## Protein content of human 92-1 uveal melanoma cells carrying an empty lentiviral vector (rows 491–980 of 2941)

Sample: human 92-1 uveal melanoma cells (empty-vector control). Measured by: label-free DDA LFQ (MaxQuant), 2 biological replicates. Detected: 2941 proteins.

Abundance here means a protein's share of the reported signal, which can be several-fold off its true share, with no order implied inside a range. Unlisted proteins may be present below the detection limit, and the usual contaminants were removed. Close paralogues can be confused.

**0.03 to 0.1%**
  CHORDC1 (Cysteine and histidine-rich domain-containing protein 1)
  CSDE1 (Cold shock domain-containing protein E1)
  DDX6 (Probable ATP-dependent RNA helicase DDX6)
  DYNC1I2 (Cytoplasmic dynein 1 intermediate chain 2)
  EIF2A (Eukaryotic translation initiation factor 2A)
  ELAVL1 (ELAV-like protein 1)
  ENO3 (Beta-enolase)
  GGH (Gamma-glutamyl hydrolase)
  IPO4 (Importin-4)
  LAMP1 (Lysosome-associated membrane glycoprotein 1)
  MCCC2 (Methylcrotonoyl-CoA carboxylase beta chain, mitochondrial)
  MTCH2 (Mitochondrial carrier homolog 2)
  PPIF (Peptidyl-prolyl cis-trans isomerase F, mitochondrial)
  PPP2R2A (Serine/threonine-protein phosphatase 2A 55 kDa regulatory subunit B alpha isoform)
  PRMT1 (Protein arginine N-methyltransferase 1)
  PSMA6 (Proteasome subunit alpha type-6)
  RAB1A (Ras-related protein Rab-1A)
  RANGAP1 (Ran GTPase-activating protein 1)
  RPL19 (Large ribosomal subunit protein eL19)
  RPS17 (Small ribosomal subunit protein eS17)
  STOML2 (Stomatin-like protein 2, mitochondrial)

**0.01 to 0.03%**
  A0A1W2PNV4 (Actin-related protein 2/3 complex subunit 1A)
  AARS2 (Alanine--tRNA ligase, mitochondrial)
  ABCF2 (ATP-binding cassette sub-family F member 2)
  ACADM (Medium-chain specific acyl-CoA dehydrogenase, mitochondrial)
  ACADVL (Very long-chain specific acyl-CoA dehydrogenase, mitochondrial)
  ACOT7 (Cytosolic acyl coenzyme A thioester hydrolase)
  ACSL3 (Fatty acid CoA ligase Acsl3)
  ACTL6A (Actin-like protein 6A)
  ACTR1A (Alpha-centractin)
  ACY1 (Aminoacylase-1)
  ADH5 (Alcohol dehydrogenase class-3)
  ADSL (Adenylosuccinate lyase)
  AHCYL1 (S-adenosylhomocysteine hydrolase-like protein 1)
  AHNAK (Neuroblast differentiation-associated protein AHNAK)
  AHSA1 (Activator of 90 kDa heat shock protein ATPase homolog 1)
  AIMP1 (Aminoacyl tRNA synthase complex-interacting multifunctional protein 1)
  AKR1A1 (Aldo-keto reductase family 1 member A1)
  ALDH16A1 (Aldehyde dehydrogenase family 16 member A1)
  ALDH2 (Aldehyde dehydrogenase, mitochondrial)
  ALDH7A1 (Alpha-aminoadipic semialdehyde dehydrogenase)
  ALDOC (Fructose-bisphosphate aldolase C)
  ANKS1A (Ankyrin repeat and SAM domain-containing protein 1A)
  ANP32E (Acidic leucine-rich nuclear phosphoprotein 32 family member E)
  ANXA1 (Annexin A1)
  ANXA7 (Annexin A7)
  AP1M1 (AP-1 complex subunit mu-1)
  AP2A1 (AP-2 complex subunit alpha-1)
  AP3B1 (AP-3 complex subunit beta-1)
  AP3D1 (AP-3 complex subunit delta-1)
  APEH (Acylamino-acid-releasing enzyme)
  API5 (Apoptosis inhibitor 5)
  APMAP (Adipocyte plasma membrane-associated protein)
  APOE (Apolipoprotein E)
  APRT (Adenine phosphoribosyltransferase)
  ARCN1 (Coatomer subunit delta)
  ARF1 (ADP-ribosylation factor 1)
  ARHGAP1 (Rho GTPase-activating protein 1)
  ARHGEF2 (Rho guanine nucleotide exchange factor 2)
  ARPC2 (Actin-related protein 2/3 complex subunit 2)
  ASNS (Asparagine synthetase [glutamine-hydrolyzing])
  ASPH (Aspartyl/asparaginyl beta-hydroxylase)
  ATAD3A (ATPase family AAA domain-containing protein 3A)
  ATP2B4 (Plasma membrane calcium-transporting ATPase 4)
  ATP5PB (ATP synthase peripheral stalk subunit b, mitochondrial)
  ATP6V0A1 (V-type proton ATPase 116 kDa subunit a 1)
  ATP6V0D1 (V-type proton ATPase subunit d 1)
  ATP6V1E1 (V-type proton ATPase subunit E 1)
  ATP6V1H (V-type proton ATPase subunit H)
  BCAP31 (B-cell receptor-associated protein 31)
  BLMH (Bleomycin hydrolase)
  BPNT1 (3'(2'),5'-bisphosphate nucleotidase 1)
  BSG (Basigin)
  BTF3 (Transcription factor BTF3)
  BUB3 (Mitotic checkpoint protein BUB3)
  C1QBP (Complement component 1 Q subcomponent-binding protein, mitochondrial)
  CALD1 (Caldesmon 1)
  CALM3/CALM2/CALM1 (Calmodulin-3)
  CAP2 (Adenylyl cyclase-associated protein 2)
  CAPN1 (Calpain-1 catalytic subunit)
  CAPRIN1 (Caprin-1)
  CAPZA1 (F-actin-capping protein subunit alpha-1)
  CAPZB (F-actin-capping protein subunit beta)
  CARS1 (Cysteine--tRNA ligase, cytoplasmic)
  CBR1 (Carbonyl reductase [NADPH] 1)
  CBS (Cystathionine beta-synthase)
  CBX3 (Chromobox protein homolog 3)
  CCAR1 (Cell division cycle and apoptosis regulator protein 1)
  CCDC47 (PAT complex subunit CCDC47)
  CDC42 (Cell division control protein 42 homolog)
  CDC5L (Cell division cycle 5-like protein)
  CDK2 (Cyclin-dependent kinase 2)
  CKAP5 (Cytoskeleton-associated protein 5)
  CKB (Creatine kinase B-type)
  CLIC4 (Chloride intracellular channel protein 4)
  CLUH (Clustered mitochondria protein homolog)
  CNBP (CCHC-type zinc finger nucleic acid binding protein)
  CNN3 (Calponin-3)
  CNOT1 (CCR4-NOT transcription complex subunit 1)
  CNP (2',3'-cyclic-nucleotide 3'-phosphodiesterase)
  CNPY2 (Protein canopy homolog 2)
  COASY (Bifunctional coenzyme A synthase)
  COLGALT1 (Procollagen galactosyltransferase 1)
  COMT (Catechol O-methyltransferase)
  COPB2 (Coatomer subunit beta')
  COPS2 (COP9 signalosome complex subunit 2)
  CORO7 (Coronin-7)
  COX4I1 (Cytochrome c oxidase subunit 4 isoform 1, mitochondrial)
  CPNE1 (Copine-1)
  CPSF2 (Cleavage and polyadenylation specificity factor subunit 2)
  CPSF6 (Cleavage and polyadenylation specificity factor subunit 6)
  CRYZ (Quinone oxidoreductase)
  CSNK2A1/CSNK2A3 (Casein kinase II subunit alpha)
  CTBP1 (C-terminal-binding protein 1)
  CTNNA1 (Catenin alpha-1)
  CUL1 (Cullin-1)
  CYC1 (Cytochrome c1, heme protein, mitochondrial)
  CYCS (Cytochrome c)
  CYFIP1 (Cytoplasmic FMR1-interacting protein 1)
  CYRIB (CYFIP-related Rac1 interactor B)
  DARS2 (Aspartate--tRNA ligase, mitochondrial)
  DAZAP1 (DAZ-associated protein 1)
  DBI (Acyl-CoA-binding protein)
  DBN1 (Drebrin)
  DCTN1 (Dynactin subunit 1)
  DCTN2 (Dynactin subunit 2)
  DDT (D-dopachrome decarboxylase)
  DDX19A (ATP-dependent RNA helicase DDX19A)
  DDX39A (ATP-dependent RNA helicase DDX39A)
  DDX3X (ATP-dependent RNA helicase DDX3X)
  DDX42 (ATP-dependent RNA helicase DDX42)
  DHX30 (ATP-dependent RNA helicase DHX30)
  DIS3 (Exosome complex exonuclease RRP44)
  DKC1 (H/ACA ribonucleoprotein complex subunit DKC1)
  DNAH8 (Dynein axonemal heavy chain 8)
  DNAJB1 (DnaJ homolog subfamily B member 1)
  DNAJC13 (DnaJ homolog subfamily C member 13)
  DNM1L (Dynamin-1-like protein)
  DNM2 (Dynamin-2)
  DPP3 (Dipeptidyl peptidase 3)
  DPYSL3 (Dihydropyrimidinase-related protein 3)
  DUT (Deoxyuridine 5'-triphosphate nucleotidohydrolase, mitochondrial)
  DYNC1LI1 (Cytoplasmic dynein 1 light intermediate chain 1)
  ECHS1 (Enoyl-CoA hydratase, mitochondrial)
  ECI1 (Enoyl-CoA delta isomerase 1, mitochondrial)
  ECPAS (Proteasome adapter and scaffold protein ECM29)
  EEF1B2 (Elongation factor 1-beta)
  EHD4 (EH domain-containing protein 4)
  EIF1 (Eukaryotic translation initiation factor 1)
  EIF2S2 (Eukaryotic translation initiation factor 2 subunit 2)
  EIF3E (Eukaryotic translation initiation factor 3 subunit E)
  EIF3F (Eukaryotic translation initiation factor 3 subunit F)
  EIF3G (Eukaryotic translation initiation factor 3 subunit G)
  EIF3H (Eukaryotic translation initiation factor 3 subunit H)
  EIF4A2 (Eukaryotic initiation factor 4A-II)
  EIF4B (Eukaryotic translation initiation factor 4B)
  ENTPD1 (Ectonucleoside triphosphate diphosphohydrolase 1)
  ERO1A (ERO1-like protein alpha)
  ERP44 (Endoplasmic reticulum resident protein 44)
  ESD (S-formylglutathione hydrolase)
  ESYT1 (Extended synaptotagmin-1)
  ETF1 (Eukaryotic peptide chain release factor subunit 1)
  ETFA (Electron transfer flavoprotein subunit alpha, mitochondrial)
  FABP3 (Fatty acid-binding protein, heart)
  FAF2 (FAS-associated factor 2)
  FAH (Fumarylacetoacetase)
  FARSA (Phenylalanine--tRNA ligase alpha subunit)
  FARSB (Phenylalanine--tRNA ligase beta subunit)
  FBL (rRNA 2'-O-methyltransferase fibrillarin)
  FDFT1 (Squalene synthase)
  FKBP10 (Peptidyl-prolyl cis-trans isomerase FKBP10)
  FLII (Protein flightless-1 homolog)
  FUBP3 (Far upstream element-binding protein 3)
  FUS (RNA-binding protein FUS)
  FXR1 (RNA-binding protein FXR1)
  G3BP2 (Ras GTPase-activating protein-binding protein 2)
  G6PD (Glucose-6-phosphate 1-dehydrogenase)
  GAPVD1 (GTPase-activating protein and VPS9 domain-containing protein 1)
  GBE1 (1,4-alpha-glucan-branching enzyme)
  GDI1 (Rab GDP dissociation inhibitor alpha)
  GFM1 (Elongation factor G, mitochondrial)
  GFPT1 (Glutamine--fructose-6-phosphate aminotransferase [isomerizing] 1)
  GLG1 (Golgi apparatus protein 1)
  GLOD4
  GNAI1 (Guanine nucleotide-binding protein G(i) subunit alpha-1)
  GNAS (Guanine nucleotide-binding protein G(s) subunit alpha isoforms short)
  GNB2 (Guanine nucleotide-binding protein G(I)/G(S)/G(T) subunit beta-2)
  GNL1 (Guanine nucleotide-binding protein-like 1)
  GNL3 (Guanine nucleotide-binding protein-like 3)
  GNPDA1 (Glucosamine-6-phosphate deaminase 1)
  GPD2 (Glycerol-3-phosphate dehydrogenase, mitochondrial)
  GPNMB (Transmembrane glycoprotein NMB)
  GPS1 (COP9 signalosome complex subunit 1)
  GSS (Glutathione synthetase)
  GTF2I (General transcription factor II-I)
  GYS1 (Glycogen [starch] synthase, muscle)
  HADH (Hydroxyacyl-coenzyme A dehydrogenase, mitochondrial)
  HARS1 (Histidine--tRNA ligase, cytoplasmic)
  HCFC1 (Host cell factor 1)
  HDGF (Hepatoma-derived growth factor)
  HEXA (Beta-hexosaminidase subunit alpha)
  HEXB (Beta-hexosaminidase subunit beta)
  HK2 (Hexokinase-2)
  HNRNPDL (Heterogeneous nuclear ribonucleoprotein D-like)
  HNRNPR (Heterogeneous nuclear ribonucleoprotein R)
  HNRNPUL2 (Heterogeneous nuclear ribonucleoprotein U-like protein 2)
  HSD17B10 (3-hydroxyacyl-CoA dehydrogenase type-2)
  HSPA6/HSPA7 (Heat shock 70 kDa protein 6)
  ICAM1 (Intercellular adhesion molecule 1)
  IDE (Insulin-degrading enzyme)
  IDH2 (Isocitrate dehydrogenase [NADP], mitochondrial)
  IDI1 (Isopentenyl-diphosphate Delta-isomerase 1)
  IGF2BP3 (Insulin-like growth factor 2 mRNA-binding protein 3)
  IMPA1 (Inositol monophosphatase 1)
  IPO9 (Importin-9)
  ISYNA1 (Inositol-3-phosphate synthase 1)
  ITPKB (Inositol-trisphosphate 3-kinase B)
  KIF11 (Kinesin-like protein KIF11)
  KIF21A (Kinesin-like protein KIF21A)
  KLC1 (Kinesin light chain 1)
  KTN1 (Kinectin)
  LETM1 (Mitochondrial proton/calcium exchanger protein)
  LGALS3BP (Galectin-3-binding protein)
  LIG3 (DNA ligase 3)
  LMAN1 (Protein ERGIC-53)
  LRP1 (Prolow-density lipoprotein receptor-related protein 1)
  LRRC47 (Leucine-rich repeat-containing protein 47)
  LSS (Lanosterol synthase)
  LUC7L2 (Putative RNA-binding protein Luc7-like 2)
  LYPLA1 (Acyl-protein thioesterase 1)
  MACROH2A1 (Core histone macro-H2A.1)
  MAGED2 (Melanoma-associated antigen D2)
  MAP2K2 (Dual specificity mitogen-activated protein kinase kinase 2)
  MCAM (Cell surface glycoprotein MUC18)
  MCMBP (Mini-chromosome maintenance complex-binding protein)
  ME2 (NAD-dependent malic enzyme, mitochondrial)
  METAP1 (Methionine aminopeptidase 1)
  METAP2 (Methionine aminopeptidase 2)
  MMUT (Methylmalonyl-CoA mutase, mitochondrial)
  MPST (3-mercaptopyruvate sulfurtransferase)
  MSH2 (DNA mismatch repair protein Msh2)
  MT-CO2 (Cytochrome c oxidase subunit 2)
  MTDH (Protein LYRIC)
  MTHFD1L (Monofunctional C1-tetrahydrofolate synthase, mitochondrial)
  MTREX (Exosome RNA helicase MTR4)
  MYL12A/MYL12B (Myosin regulatory light chain 12A)
  MYL6 (Myosin light polypeptide 6)
  MYO18A (Unconventional myosin-XVIIIa)
  MYO1B (Unconventional myosin-Ib)
  MYO1C (Unconventional myosin-Ic)
  NACA (Nascent polypeptide-associated complex subunit alpha)
  NAMPT (Nicotinamide phosphoribosyltransferase)
  NANS (N-acetylneuraminate-9-phosphate synthase)
  NARS2 (Asparaginyl-tRNA synthetase)
  NAT10 (RNA cytidine acetyltransferase)
  NAXE (NAD(P)H-hydrate epimerase)
  NCAPD2 (Condensin complex subunit 1)
  NCBP1 (Nuclear cap-binding protein subunit 1)
  NCKAP1 (Nck-associated protein 1)
  NDUFS2 (NADH dehydrogenase [ubiquinone] iron-sulfur protein 2, mitochondrial)
  NDUFV1 (NADH dehydrogenase [ubiquinone] flavoprotein 1, mitochondrial)
  NHLRC2 (NHL repeat-containing protein 2)
  NIPSNAP1 (Protein NipSnap homolog 1)
  NIT2 (Omega-amidase NIT2)
  NLN (Neurolysin, mitochondrial)
  NMT1 (Glycylpeptide N-tetradecanoyltransferase 1)
  NOMO2/NOMO3 (BOS complex subunit NOMO2)
  NPLOC4 (Nuclear protein localization protein 4 homolog)
  NSDHL (Sterol-4-alpha-carboxylate 3-dehydrogenase, decarboxylating)
  NSF (Vesicle-fusing ATPase)
  NSUN2 (RNA cytosine C(5)-methyltransferase NSUN2)
  NT5DC3 (5'-nucleotidase domain-containing protein 3)
  NUCB1 (Nucleobindin-1)
  NUCKS1 (Nuclear ubiquitous casein and cyclin-dependent kinase substrate 1)
  NUDT5 (ADP-sugar pyrophosphatase)
  NUMA1 (Nuclear mitotic apparatus protein 1)
  NUP155 (Nuclear pore complex protein Nup155)
  NUP210 (Nuclear pore membrane glycoprotein 210)
  NUP93 (Nuclear pore complex protein Nup93)
  OLA1 (Obg-like ATPase 1)
  OSBPL8 (Oxysterol-binding protein-related protein 8)
  OTUB1 (Ubiquitin thioesterase OTUB1)
  OXCT1 (Succinyl-CoA:3-ketoacid coenzyme A transferase 1, mitochondrial)
  P4HA1 (Prolyl 4-hydroxylase subunit alpha-1)
  PABPC4 (Polyadenylate-binding protein 4)
  PACSIN2 (Protein kinase C and casein kinase substrate in neurons protein 2)
  PAFAH1B3 (Platelet-activating factor acetylhydrolase IB subunit alpha1)
  PAK2 (Serine/threonine-protein kinase PAK 2)
  PBK (Lymphokine-activated killer T-cell-originated protein kinase)
  PC (Pyruvate carboxylase, mitochondrial)
  PCMT1 (Protein-L-isoaspartate(D-aspartate) O-methyltransferase)
  PDCD4 (Programmed cell death protein 4)
  PDCD6IP (Programmed cell death 6-interacting protein)
  PDHA1 (Pyruvate dehydrogenase E1 component subunit alpha, somatic form, mitochondrial)
  PDHB (Pyruvate dehydrogenase E1 component subunit beta, mitochondrial)
  PDS5A (Sister chromatid cohesion protein PDS5 homolog A)
  PDS5B (Sister chromatid cohesion protein PDS5 homolog B)
  PES1 (Pescadillo homolog)
  PFKL (ATP-dependent 6-phosphofructokinase, liver type)
  PGM1 (Phosphoglucomutase-1)
  PGM2 (Phosphopentomutase)
  PGRMC1 (Membrane-associated progesterone receptor component 1)
  PGRMC2 (Membrane-associated progesterone receptor component 2)
  PIP4K2A (Phosphatidylinositol 5-phosphate 4-kinase type-2 alpha)
  PIR (Pirin)
  PITRM1 (Presequence protease, mitochondrial)
  PLIN2 (Perilipin-2)
  PLIN3 (Perilipin-3)
  PMPCA (Mitochondrial-processing peptidase subunit alpha)
  PMPCB (Mitochondrial-processing peptidase subunit beta)
  PNP (Purine nucleoside phosphorylase)
  PNPT1 (Polyribonucleotide nucleotidyltransferase 1, mitochondrial)
  POLD1 (DNA polymerase delta catalytic subunit)
  POLR1C (DNA-directed RNA polymerases I and III subunit RPAC1)
  POLR2B (DNA-directed RNA polymerase II subunit RPB2)
  PPA2 (Inorganic pyrophosphatase 2, mitochondrial)
  PPAT (Amidophosphoribosyltransferase)
  PPID (Peptidyl-prolyl cis-trans isomerase D)
  PPP1CB (Serine/threonine-protein phosphatase PP1-beta catalytic subunit)
  PPP2CA (Serine/threonine-protein phosphatase 2A catalytic subunit alpha isoform)
  PPP2R5D (Serine/threonine-protein phosphatase 2A 56 kDa regulatory subunit delta isoform)
  PPP5C (Serine/threonine-protein phosphatase 5)
  PRDX4 (Peroxiredoxin-4)
  PRMT5 (Protein arginine N-methyltransferase 5)
  PRPF4 (U4/U6 small nuclear ribonucleoprotein Prp4)
  PRPF6 (Pre-mRNA-processing factor 6)
  PRPS2 (Ribose-phosphate pyrophosphokinase 2)
  PSMA2 (Proteasome subunit alpha type-2)
  PSMA3 (Proteasome subunit alpha type-3)
  PSMA4 (Proteasome subunit alpha type-4)
  PSMA5 (Proteasome subunit alpha type-5)
  PSMB1 (Proteasome subunit beta type-1)
  PSMB2 (Proteasome subunit beta type-2)
  PSMB4 (Proteasome subunit beta type-4)
  PSMB6 (Proteasome subunit beta type-6)
  PSMC1 (26S proteasome regulatory subunit 4)
  PSMD13 (26S proteasome non-ATPase regulatory subunit 13)
  PSMD14 (26S proteasome non-ATPase regulatory subunit 14)
  PSMD4 (26S proteasome non-ATPase regulatory subunit 4)
  PSMD6 (26S proteasome non-ATPase regulatory subunit 6)
  PSMD7 (26S proteasome non-ATPase regulatory subunit 7)
  PSME1 (Proteasome activator complex subunit 1)
  PSME3 (Proteasome activator complex subunit 3)
  PSPC1 (Paraspeckle component 1)
  PTGES3 (Prostaglandin E synthase 3)
  PTPN11 (Tyrosine-protein phosphatase non-receptor type 11)
  PUF60 (Poly(U)-binding-splicing factor PUF60)
  QDPR (Dihydropteridine reductase)
  QPRT (Nicotinate-nucleotide pyrophosphorylase [carboxylating])
  RAB11B/RAB11A (Ras-related protein Rab-11B)
  RAB14 (Ras-related protein Rab-14)
  RAB1B (Ras-related protein Rab-1B)
  RAB2A (Ras-related protein Rab-2A)
  RAB3GAP1 (Rab3 GTPase-activating protein catalytic subunit)
  RAB3GAP2 (Rab3 GTPase-activating protein non-catalytic subunit)
  RAB5C (Ras-related protein Rab-5C)
  RAB6A (Ras-related protein Rab-6A)
  RAC1 (Ras-related C3 botulinum toxin substrate 1)
  RAD50 (DNA repair protein RAD50)
  RANBP1 (Ran-specific GTPase-activating protein)
  RANBP2 (E3 SUMO-protein ligase RanBP2)
  RAP1GDS1 (Rap1 GTPase-GDP dissociation stimulator 1)
  RBM14 (RNA-binding protein 14)
  RBM25 (RNA-binding protein 25)
  RCC1 (Regulator of chromosome condensation)
  RCN1 (Reticulocalbin-1)
  RECQL (ATP-dependent DNA helicase Q1)
  RHOT2 (Mitochondrial Rho GTPase 2)
  ROCK2 (Rho-associated protein kinase 2)
  RPA1 (Replication protein A 70 kDa DNA-binding subunit)
  RPL10 (Large ribosomal subunit protein uL16)
  RPL13A (Large ribosomal subunit protein uL13)
  RPL14 (Large ribosomal subunit protein eL14)
  RPL15 (Large ribosomal subunit protein eL15)
  RPL17 (Large ribosomal subunit protein uL22)
  RPL18A (Large ribosomal subunit protein eL20)
  RPL21 (Large ribosomal subunit protein eL21)
  RPL22 (Large ribosomal subunit protein eL22)
  RPL23 (Large ribosomal subunit protein uL14)
  RPL24 (Large ribosomal subunit protein eL24)
  RPL27A (Large ribosomal subunit protein uL15)
  RPL8 (Large ribosomal subunit protein uL2)
  RPLP2 (Large ribosomal subunit protein P2)
  RPS10
  RPS15A (Small ribosomal subunit protein uS8)
  RPS25 (Small ribosomal subunit protein eS25)
  RPS28 (Small ribosomal subunit protein eS28)
  RPS9 (Small ribosomal subunit protein uS4)
  RSL1D1 (Ribosomal L1 domain-containing protein 1)
  SAE1 (SUMO-activating enzyme subunit 1)
  SARS1 (Serine--tRNA ligase, cytoplasmic)
  SART3 (Spliceosome associated factor 3, U4/U6 recycling protein)
  SBDS (Ribosome maturation protein SBDS)
  SCAMP3 (Secretory carrier-associated membrane protein 3)
  SCRN1 (Secernin-1)
  SEC23A (Protein transport protein Sec23A)
  SEC24C (Protein transport protein Sec24C)
  SEC31A (Protein transport protein Sec31A)
  SEC63 (Translocation protein SEC63 homolog)
  SELENBP1 (Methanethiol oxidase)
  SEPTIN11 (Septin-11)
  SERBP1 (SERPINE1 mRNA-binding protein 1)
  SERPINB6 (Serpin B6)
  SF3A1 (Splicing factor 3A subunit 1)
  SF3A2 (Splicing factor 3A subunit 2)
  SF3A3 (Splicing factor 3A subunit 3)
  SFXN1 (Sideroflexin-1)
  SIRPA/SIRPB1 (Tyrosine-protein phosphatase non-receptor type substrate 1)
  SKIC2 (Superkiller complex protein 2)
  SKIC3 (Superkiller complex protein 3)
  SLC25A6 (ADP/ATP translocase 3)
  SLC7A5 (Large neutral amino acids transporter small subunit 1)
  SMARCA4 (SWI/SNF-related matrix-associated actin-dependent regulator of chromatin subfamily A member 4)
  SMARCA5 (SWI/SNF-related matrix-associated actin-dependent regulator of chromatin subfamily A member 5)
  SMARCC1 (SWI/SNF complex subunit SMARCC1)
  SMCHD1 (Structural maintenance of chromosomes flexible hinge domain-containing protein 1)
  SNRPD2 (Small nuclear ribonucleoprotein Sm D2)
  SNX2 (Sorting nexin-2)
  SNX6 (Sorting nexin-6)
  SORD (Sorbitol dehydrogenase)
  SPAG9 (C-Jun-amino-terminal kinase-interacting protein 4)
  SPART (Spartin)
  SQLE (Squalene monooxygenase)
  SRP14 (Signal recognition particle 14 kDa protein)
  SRP68 (Signal recognition particle subunit SRP68)
  SRSF1 (Serine/arginine-rich splicing factor 1)
  SRSF2 (Serine/arginine-rich splicing factor 2)
  SRSF5 (Serine/arginine-rich splicing factor 5)
  SRSF7 (Serine/arginine-rich splicing factor 7)
  STMN1 (Stathmin)
  STOM (Stomatin)
  STT3B (Dolichyl-diphosphooligosaccharide--protein glycosyltransferase subunit STT3B)
  STUB1 (E3 ubiquitin-protein ligase CHIP)
  STXBP1 (Syntaxin-binding protein 1)
  SUB1 (Activated RNA polymerase II transcriptional coactivator p15)
  SUCLG1 (Succinate--CoA ligase [ADP/GDP-forming] subunit alpha, mitochondrial)
  SUGT1 (Protein SGT1 homolog)
  SUPT5H (Transcription elongation factor SPT5)
  TAGLN2 (Transgelin-2)
  TARDBP (TAR DNA-binding protein 43)
  TBC1D4 (TBC1 domain family member 4)
  TBCA (Tubulin-specific chaperone A)
  TBCD (Tubulin-specific chaperone D)
  TBRG4 (FAST kinase domain-containing protein 4)
  TCEA1 (Transcription elongation factor A protein 1)
  TCERG1 (Transcription elongation regulator 1)
  THOP1 (Thimet oligopeptidase)
  TIMM50 (Mitochondrial import inner membrane translocase subunit TIM50)
  TIPRL (TIP41-like protein)
  TMED10 (Transmembrane emp24 domain-containing protein 10)
  TMED9 (Transmembrane emp24 domain-containing protein 9)
  TMEM109 (Voltage-gated monoatomic cation channel TMEM109)
  TMEM33 (Transmembrane protein 33)
  TOP2A (DNA topoisomerase 2-alpha)
  TPM4 (Tropomyosin alpha-4 chain)
  TPP1 (Tripeptidyl-peptidase 1)
  TPT1 (Translationally-controlled tumor protein)
  TRIM25 (E3 ubiquitin/ISG15 ligase TRIM25)
  TRIP6 (Thyroid receptor-interacting protein 6)
  TUBA1A (Tubulin alpha-1A chain)
  TUBA1C (Tubulin alpha-1C chain)
  TUBB2A (Tubulin beta-2A chain)
  TUBB4A (Tubulin beta-4A chain)
  TUBB6 (Tubulin beta-6 chain)
  TWF1 (Twinfilin-1)
  TXLNA (Alpha-taxilin)
  TXN (Thioredoxin)
  TXNL1 (Thioredoxin-like protein 1)
  TYR (Tyrosinase)
  U2AF1 (Splicing factor U2AF 35 kDa subunit)
  U2AF2 (Splicing factor U2AF 65 kDa subunit)
  UBA6 (Ubiquitin-like modifier-activating enzyme 6)
  UBE2D3 (Ubiquitin-conjugating enzyme E2 D3)
  UBE2N (Ubiquitin-conjugating enzyme E2 N)
  UBE2O ((E3-independent) E2 ubiquitin-conjugating enzyme)
  UBE2V1 (Ubiquitin-conjugating enzyme E2 variant 1)
  UBE2V2 (Ubiquitin-conjugating enzyme E2 variant 2)
  UBQLN1 (Ubiquilin-1)
  UBR4 (E3 ubiquitin-protein ligase UBR4)
  UGDH (UDP-glucose 6-dehydrogenase)
  UGP2 (UTP--glucose-1-phosphate uridylyltransferase)
  UROD (Uroporphyrinogen decarboxylase)
  USP10 (Ubiquitin carboxyl-terminal hydrolase 10)
  USP7 (Ubiquitin carboxyl-terminal hydrolase 7)
  VASP (Vasodilator-stimulated phosphoprotein)
  VCPIP1 (Deubiquitinating protein VCPIP1)
  VPS4B (Vacuolar protein sorting-associated protein 4B)
  VWA8 (von Willebrand factor A domain-containing protein 8)
  XPNPEP1 (Xaa-Pro aminopeptidase 1)
  YWHAH (14-3-3 protein eta)